Flg2 – Filaggrin-2 in Mus musculus

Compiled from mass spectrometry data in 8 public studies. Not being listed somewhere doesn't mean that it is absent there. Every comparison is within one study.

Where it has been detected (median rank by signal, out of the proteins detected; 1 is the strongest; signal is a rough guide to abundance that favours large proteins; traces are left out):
back skin	rank 34 of 3600 (1 study)
forepaw	rank 73 of 3500 (1 study)
skin	rank 270 of 2700 (3 studies, 250 to 290)
tear fluid	rank 170 of 1100 (1 study)
ear dermis	rank 580 of 2000 (1 study)
saliva	rank 1200 of 2700 (1 study)

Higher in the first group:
RDEB vs wild type, 3-4 weeks old [forepaws of mice]: 1.9× (n=3)

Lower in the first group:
imiquimod with vehicle gel vs vehicle gel only [back skin of adult mice]: 4.6× (n=6)